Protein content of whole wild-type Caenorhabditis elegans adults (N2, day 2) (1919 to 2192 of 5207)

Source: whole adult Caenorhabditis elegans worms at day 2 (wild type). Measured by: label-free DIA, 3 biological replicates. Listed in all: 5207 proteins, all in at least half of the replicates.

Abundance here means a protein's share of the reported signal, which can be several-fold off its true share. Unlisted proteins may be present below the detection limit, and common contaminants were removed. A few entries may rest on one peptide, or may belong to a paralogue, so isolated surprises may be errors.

CELE_W01A11.1 (Epoxide hydrolase): 49 ppm; cyp-13A10 (Putative cytochrome P450 CYP13A10): 49 ppm; nlp-24 (Neuropeptide-Like Protein): 49 ppm; mppa-1 (Mitochondrial-processing peptidase subunit alpha): 49 ppm; npp-10 (Nuclear pore complex protein Nup98-Nup96): 49 ppm; npp-16 (Nuclear pore complex protein npp-16): 49 ppm; acs-17 (long-chain-fatty-acid--CoA ligase): 49 ppm; pfd-3 (Probable prefoldin subunit 3): 49 ppm; dhs-9 (Dehydrogenase/reductase SDR family member 1): 49 ppm; rpc-25 (DNA-directed RNA polymerase III subunit RPC8): 49 ppm; rbd-1 (RRM domain-containing protein): 49 ppm; CELE_Y41D4A.4 (Transmembrane 9 superfamily member): 49 ppm; C39D10.8 (DUF4440 domain-containing protein): 49 ppm; clic-1 (Clathrin light chain): 48 ppm; B0416.5 (Uncharacterized protein B0416.5): 48 ppm; ccf-1 (CCR4-NOT transcription complex subunit 7): 48 ppm; bpnt-1 (3'(2'),5'-bisphosphate nucleotidase 1): 48 ppm; CELE_Y48E1C.4 (SnoaL-like domain-containing protein): 48 ppm; emb-4 (Intron-binding protein aquarius): 48 ppm; CELE_Y105C5A.8 (DUF19 domain-containing protein): 48 ppm; CELE_F42C5.9 (PH domain-containing protein): 48 ppm; fdx-2 (2Fe-2S ferredoxin-type domain-containing protein): 48 ppm; CELE_F58B3.4 (NUC153 domain-containing protein): 48 ppm; T09A5.5 (Uncharacterized protein T09A5.5): 48 ppm; CELE_E04F6.8 (Cuticle protein): 48 ppm.
tnt-3 (TropoNin T): 48 ppm; natc-2 (N-terminal methionine N(alpha)-acetyltransferase NatC): 48 ppm; hpo-31 (CCA tRNA nucleotidyltransferase 1, mitochondrial): 48 ppm; CELE_T07D3.9 (HotDog ACOT-type domain-containing protein): 48 ppm; C27F2.4 (Methyltransferase BUD23): 48 ppm; dhs-31 (C-factor): 48 ppm; eppl-1 (Ethanolamine-phosphate phospho-lyase homolog 1): 48 ppm; ZK1098.4 (Translation initiation factor eIF2B subunit alpha): 48 ppm; mrpl-38 (Large ribosomal subunit protein mL38): 48 ppm; bbln-1 (Bublin coiled-coil protein): 48 ppm; CELE_T05F1.2 (F-box associated domain-containing protein): 48 ppm; CELE_Y54E10A.6 (B3/B4 tRNA-binding domain-containing protein): 48 ppm; mrpl-32 (Large ribosomal subunit protein bL32m): 47 ppm; nono-1 (RRM domain-containing protein): 47 ppm; dph-5 (diphthine methyl ester synthase): 47 ppm; CELE_M01F1.8 (VWFD domain-containing protein): 47 ppm; gldi-1 (NLE domain-containing protein): 47 ppm; CELE_Y116A8C.30 (NADH dehydrogenase [ubiquinone] 1 alpha subcomplex subunit 12): 47 ppm; lron-7 (LRRCT domain-containing protein): 47 ppm; CELE_Y71H2B.2 (Phosphorylated adapter RNA export protein): 47 ppm; dhs-19 (DeHydrogenases, Short chain): 47 ppm; CELE_F13D12.5 (Transmembrane protein): 47 ppm; C16C10.8 (Uncharacterized protein C16C10.8): 47 ppm; nol-14 (Nucleolar protein 14): 47 ppm; air-1 (Aurora kinase): 47 ppm.
F53E10.6 (RRP15-like protein): 47 ppm; mrps-33 (Small ribosomal subunit protein mS33): 47 ppm; mrpl-19 (Large ribosomal subunit protein bL19m): 47 ppm; tag-123 (Transmembrane 9 superfamily member): 47 ppm; CELE_Y38E10A.24 (Complex I-B12): 47 ppm; ncx-2 (Calx-beta domain-containing protein): 47 ppm; swsn-9 (Bromo domain-containing protein): 47 ppm; hmg-3/hmg-4 (FACT complex subunit ssrp1-B): 47 ppm; ttc-4 (Cns1/TTC4 wheel domain-containing protein): 47 ppm; mans-2 (Mannosyl-oligosaccharide 1,2-alpha-mannosidase mans-2): 46 ppm; odr-8 (Ufm1-specific protease): 46 ppm; mrps-28 (Mitochondrial Ribosomal Protein, Small): 46 ppm; CELE_F36A2.3 (Malate dehydrogenase): 46 ppm; CELE_Y71H2AM.1 (N(6)-L-threonylcarbamoyladenine synthase): 46 ppm; cka-1 (Choline/ethanolamine kinase): 46 ppm; sftb-6 (Splicing factor 3B subunit 6-like protein): 46 ppm; apa-2 (AP-2 complex subunit alpha): 46 ppm; CELE_F20D1.3 (Protein Skeletor): 46 ppm; CELE_Y46E12BL.2 (Ribosomal RNA-processing protein 12-like conserved domain-containing protein): 46 ppm; dhfr-1 (Putative dihydrofolate reductase): 46 ppm; elo-5 (Long chain fatty acid elongase 5): 46 ppm; spot-1 (Putative methyltransferase spot-1): 46 ppm; C08B6.8 (Probable oligoribonuclease): 46 ppm; ugt-58 (Putative UDP-glucuronosyltransferase ugt-58): 46 ppm; unc-18 (Acetylcholine regulator unc-18): 46 ppm.
ubxn-2 (UBX domain-containing protein 2): 46 ppm; nspg-9 (DUF19 domain-containing protein): 46 ppm; mrps-10 (Small ribosomal subunit protein uS10m): 46 ppm; CELE_F08F8.7 (Ribulose-phosphate 3-epimerase): 46 ppm; CELE_K07C5.2 (NADP-dependent oxidoreductase domain-containing protein): 46 ppm; ttr-34 (TransThyretin-Related family domain): 46 ppm; mtx-2 (Metaxin-2 homolog): 46 ppm; bca-2 (Carbonic anhydrase): 46 ppm; mrpl-42 (Large ribosomal subunit protein mL42): 46 ppm; dhs-30 (Rhodanese domain-containing protein): 46 ppm; mrp-7 (Multidrug resistance protein mrp-7): 46 ppm; spl-3 (sphinganine-1-phosphate aldolase): 46 ppm; C55A6.12 (THAP4-like heme-binding beta-barrel domain-containing protein): 45 ppm; fntb-1 (Protein farnesyltransferase subunit beta): 45 ppm; CELE_DC2.5 (DeHydrogenases, Short chain): 45 ppm; msp-10/msp-55/msp-3/… (Major sperm protein 10/36/56/76): 45 ppm; F42H10.3 (LIM and SH3 domain protein F42H10.3): 45 ppm; alg-1 (Protein argonaute-1): 45 ppm; dig-1 (Mesocentin): 45 ppm; coa-3 (Cytochrome c oxidase assembly factor 3): 45 ppm; C24B9.3 (VWFA domain-containing protein): 45 ppm; CELE_F15B9.10 (TPM domain-containing protein): 45 ppm; ugt-41 (glucuronosyltransferase): 45 ppm; sds-22 (Protein phosphatase 1 regulatory subunit SDS22 homolog): 45 ppm; rpoa-2 (DNA-directed RNA polymerase I subunit RPA2 homolog): 45 ppm.
dnj-10 (DnaJ homolog dnj-10): 45 ppm; CELE_ZK1128.7 (SHSP domain-containing protein): 45 ppm; bud-31 (Protein BUD31 homolog): 45 ppm; ndrr-1 (Protein NDRG3): 45 ppm; asp-14 (Peptidase A1 domain-containing protein): 45 ppm; dgn-1 (Dystroglycan 1): 45 ppm; letm-1 (Mitochondrial proton/calcium exchanger protein): 45 ppm; CELE_T22F3.2 (Ubiquitin carboxyl-terminal hydrolase 36): 45 ppm; mrpl-51 (Large ribosomal subunit protein mL51): 45 ppm; elc-1 (Elongin-C): 45 ppm; CELE_F53G2.12 (Complex 1 LYR protein domain-containing protein): 45 ppm; arx-5 (Probable actin-related protein 2/3 complex subunit 3): 44 ppm; CELE_Y50D4B.4 (PAW domain-containing protein): 44 ppm; pfd-6 (Probable prefoldin subunit 6): 44 ppm; nduv-3 (NADH dehydrogenase [ubiquinone] flavoprotein 3, mitochondrial): 44 ppm; CELE_F54D10.7 (Ubiquitin-like domain-containing protein): 44 ppm; cyn-13 (Peptidyl-prolyl cis-trans isomerase E): 44 ppm; B0024.11 (Putative pseudouridine synthase B0024.11): 44 ppm; CELE_F56C9.10 (BCAS3 WD40 domain-containing protein): 44 ppm; ept-1 (EthanolaminePhosphoTransferase 1 homolog): 44 ppm; CELE_K09G1.1 (MARVEL domain-containing protein): 44 ppm; let-268 (Multifunctional procollagen lysine hydroxylase and glycosyltransferase): 44 ppm; CELE_F18H3.1 (SPRY domain-containing protein 7): 44 ppm; agl-1 (Glycogen debranching enzyme): 44 ppm; srp-6 (Serine or cysteine protease inhibitor): 44 ppm.
rfp-1 (E3 ubiquitin-protein ligase bre-1): 44 ppm; spt-5 (Transcription elongation factor SPT5): 44 ppm; krr-1 (KRR1 small subunit processome component): 44 ppm; F25B5.6 (Putative folylpolyglutamate synthase): 44 ppm; C48B6.10 (Small integral membrane protein 15): 43 ppm; Y92H12BL.1 (Threonylcarbamoyladenosine tRNA methylthiotransferase): 43 ppm; prp-6 (Pre-mRNA-processing factor 6): 43 ppm; skr-1 (Skp1-related protein): 43 ppm; pus-1 (Pseudouridylate synthase 1 homolog): 43 ppm; mct-4 (MFS domain-containing protein): 43 ppm; cyn-11 (Peptidyl-prolyl cis-trans isomerase 11): 43 ppm; ani-1 (Anillin-like protein 1): 43 ppm; chdp-1 (Calponin homology domain-containing protein): 43 ppm; ecps-1 (Proteasome component Ecm29 N-terminal domain-containing protein): 43 ppm; gst-21 (glutathione transferase): 43 ppm; Y54E10A.11 (E3 ubiquitin-protein ligase listerin): 43 ppm; CELE_F56A11.5 (MOSC domain-containing protein): 43 ppm; CELE_H14E04.2 (Winged helix-turn-helix domain-containing protein): 43 ppm; ndx-4 (Bis(5'-nucleosyl)-tetraphosphatase [asymmetrical]): 43 ppm; ndx-7 (Putative nudix hydrolase 7): 43 ppm; gly-5 (Polypeptide N-acetylgalactosaminyltransferase 5): 43 ppm; dcn-1 (Defective in cullin neddylation protein 1): 43 ppm; pro-1 (Pre-rRNA-processing protein pro-1): 43 ppm; saps-1 (Serine/threonine-protein phosphatase 6 regulatory subunit): 43 ppm; CELE_F17E9.5 (DUF7087 domain-containing protein): 43 ppm.
him-1 (Structural maintenance of chromosomes protein 1): 43 ppm; fnta-1 (Protein farnesyltransferase/geranylgeranyltransferase type-1 subunit alpha): 43 ppm; CELE_T12D8.9 (Protein PFC0760c-like): 43 ppm; ugt-46/ugt-47 (Putative UDP-glucuronosyltransferase ugt-46): 43 ppm; mac-1 (Protein mac-1): 43 ppm; bre-1/gmd-2 (GDP-mannose 4,6 dehydratase 1): 43 ppm; mrpl-35 (Large ribosomal subunit protein bL35m): 43 ppm; metr-1 (Probable methionine synthase): 42 ppm; teg-1 (GYF domain-containing protein): 42 ppm; faxc-2 (Failed axon connections homolog): 42 ppm; xrn-1 (5'-3' exoribonuclease 1): 42 ppm; dhs-24 (Retinol dehydrogenase 13): 42 ppm; pho-1 (Intestinal acid phosphatase): 42 ppm; dss-1 (Probable 26S proteasome complex subunit dss-1): 42 ppm; mrpl-53 (Mitochondrial Ribosomal Protein, Large): 42 ppm; fecl-1 (FErroChelatase-Like): 42 ppm; ufl-1 (E3 UFM1-protein ligase 1 homolog): 42 ppm; suox-1 (sulfite oxidase): 42 ppm; CELE_T04G9.7 (DUF148 domain-containing protein): 42 ppm; spd-5 (Spindle-defective protein 5): 42 ppm; Y18D10A.9 (Probable cytosolic iron-sulfur protein assembly protein CIAO1 homolog): 42 ppm; erp-44.2 (Endoplasmic reticulum resident protein 44.2): 42 ppm; Y57A10A.29 (Succinate dehydrogenase assembly factor 2, mitochondrial): 42 ppm; col-122 (Nematode cuticle collagen N-terminal domain-containing protein): 42 ppm; ent-1 (Equilibrative nucleoside transporter 1): 42 ppm.
CELE_ZK858.6 (Transmembrane 9 superfamily member): 42 ppm; CELE_ZK185.3 (Glycine N-acyltransferase-like protein): 41 ppm; sel-1 (S5 DRBM domain-containing protein): 41 ppm; CELE_D2005.4 (TPR_REGION domain-containing protein): 41 ppm; trpp-8 (Trafficking protein particle complex subunit 8): 41 ppm; klc-2 (Kinesin light chain): 41 ppm; clec-88 (C-type lectin domain-containing protein 88): 41 ppm; znf-598 (RING-type E3 ubiquitin transferase): 41 ppm; C10C5.4 (N-acyl-aliphatic-L-amino acid amidohydrolase): 41 ppm; W03F9.1 (Zinc finger protein ZPR1 homolog): 41 ppm; C24G6.8 (Probable peptidyl-tRNA hydrolase 2): 41 ppm; C50F2.4 (DUF281 domain-containing protein): 41 ppm; arrd-25 (Arrestin C-terminal-like domain-containing protein): 41 ppm; sec-24.2 (Yeast SEC homolog): 41 ppm; CELE_Y37E11B.5 (tRNA-dihydrouridine(47) synthase [NAD(P)(+)]): 41 ppm; puf-3 (PUM-HD domain-containing protein): 41 ppm; mrps-11 (Ribosomal protein S11): 41 ppm; CELE_F44E7.9 (Rab5-interacting protein): 41 ppm; nrf-5 (Nose resistant to fluoxetine protein 5): 41 ppm; skr-18 (Skp1-related protein): 41 ppm; exc-4 (Chloride intracellular channel exc-4): 41 ppm; mrpl-22 (Large ribosomal subunit protein uL22m): 41 ppm; mrps-24 (Small ribosomal subunit protein uS3m): 41 ppm; phat-3 (ShKT domain-containing protein): 41 ppm; dhod-1 (Dihydroorotate dehydrogenase (quinone), mitochondrial): 41 ppm.
mek-1 (Dual specificity mitogen-activated protein kinase kinase mek-1): 41 ppm; fzo-1 (Transmembrane GTPase fzo-1): 41 ppm; cee-1 (Conserved Edge Expressed protein): 41 ppm; hxk-1 (Phosphotransferase): 41 ppm; kcc-1 (K+/Cl-Cotransporter): 41 ppm; oxa-1 (Membrane insertase YidC/Oxa/ALB C-terminal domain-containing protein): 41 ppm; ndab-2 (Acyl carrier protein): 40 ppm; lsm-7 (U6 snRNA-associated Sm-like protein LSm7): 40 ppm; npl-4.2/npl-4.1 (Nuclear protein localization protein 4 homolog 2): 40 ppm; C08F8.9 (Uncharacterized protein): 40 ppm; nrf-6 (Nose resistant to fluoxetine protein 6): 40 ppm; epn-1 (ENTH domain-containing protein): 40 ppm; CELE_H05C05.1 (RRM domain-containing protein): 40 ppm; clp-7 (Calpain catalytic domain-containing protein): 40 ppm; ddo-3 (D-aspartate oxidase 3): 40 ppm; haf-4 (ABC-type antigen peptide transporter): 40 ppm; fat-3 (Delta(6)-fatty-acid desaturase fat-3): 40 ppm; dhrs-4 (Dehydrogenase/reductase SDR family member 4): 40 ppm; aakg-2 (CBS domain-containing protein): 40 ppm; ddi-1 (Protein DDI1 homolog 1): 40 ppm; C01G10.7 (Citramalyl-CoA lyase, mitochondrial): 40 ppm; nduo-1 (NADH-ubiquinone oxidoreductase chain 1): 40 ppm; CELE_Y23H5B.5 (U3 small nucleolar RNA-associated protein 15 homolog): 40 ppm; alg-2: 40 ppm; C50F4.16 (Uridine diphosphate glucose pyrophosphatase NUDT14): 40 ppm.
jmjd-5 (JmjC domain-containing protein 5): 40 ppm; tbh-1 (Tyramine beta-hydroxylase): 40 ppm; har-1 (Hemiasterlin resistant protein 1): 40 ppm; mex-6 (Zinc finger protein mex-6): 40 ppm; ama-1 (DNA-directed RNA polymerase II subunit RPB1): 40 ppm; clec-56 (C-type LECtin): 40 ppm; cox-14 (Cytochrome c oxidase assembly factor 3): 40 ppm; did-2 (Charged multivesicular body protein 1b): 40 ppm; srap-1 (Apple domain-containing protein): 40 ppm; coq-6 (Ubiquinone biosynthesis monooxygenase COQ6, mitochondrial): 40 ppm; acsd-1 (2-amino-3-carboxymuconate-6-semialdehyde decarboxylase): 40 ppm; unc-97 (LIM domain-containing protein unc-97): 40 ppm; CELE_F49E2.2 (SH3 domain-containing protein): 40 ppm; let-363 (Target of rapamycin homolog): 40 ppm; C05D2.8 (DUF3598 domain-containing protein): 40 ppm; CELE_F17E9.4 (TransThyretin-Related family domain): 40 ppm; prmt-9 (PRotein arginine MethylTransferase): 40 ppm; C56A3.5 (Leucine-rich repeat-containing protein): 40 ppm; T23D8.3 (Protein LTV1 homolog): 40 ppm; unc-57 (Endophilin-A homolog): 40 ppm; pph-6 (Serine/threonine-protein phosphatase 6 catalytic subunit): 40 ppm; ncap-1 (NECAP PHear domain-containing protein): 39 ppm; CELE_Y56A3A.31 (SOSS complex subunit A homolog): 39 ppm; cdc-37 (Probable Hsp90 co-chaperone cdc37): 39 ppm; gop-2 (GPN-loop GTPase 1): 39 ppm.
csn-3 (COP9 signalosome complex subunit 3): 39 ppm; C01A2.4 (Charged multivesicular body protein 2b): 39 ppm; C10B5.3 (Uncharacterized protein): 39 ppm; hipr-1 (Huntington interacting protein related 1): 39 ppm; CELE_M05D6.5 (HIG1 domain-containing protein): 39 ppm; rae-1 (mRNA export factor rae-1): 39 ppm; pho-13 (Intestinal acid PHOsphatase): 39 ppm; CELE_K07A1.10 (Large ribosomal subunit protein mL64): 39 ppm; F55F8.3 (Periodic tryptophan protein 2 homolog): 39 ppm; CELE_R04D3.3 (Uncharacterized protein): 39 ppm; gst-13 (glutathione transferase): 39 ppm; cyn-15 (peptidylprolyl isomerase): 39 ppm; C33F10.14 (Protein HTATIP2): 39 ppm; pro-3 (Protein SDA1 homolog): 39 ppm; nas-11 (Zinc metalloproteinase nas-11): 39 ppm; acs-2 (Medium-chain acyl-CoA ligase ACSF2, mitochondrial): 39 ppm; cul-3 (Cullin-3): 39 ppm; rpb-8 (Probable DNA-directed RNA polymerases I, II, and III subunit RPABC3): 39 ppm; ctg-1 (Protein ctg-1): 39 ppm; emb-5 (Suppressor of Ty 6 homolog): 39 ppm; ugt-13 (glucuronosyltransferase): 39 ppm; CELE_F41G3.6 (DUF2013 domain-containing protein): 39 ppm; CELE_Y59A8B.8 (Gamma-soluble NSF attachment protein): 39 ppm; F13C5.5 (Uncharacterized protein F13C5.5): 39 ppm.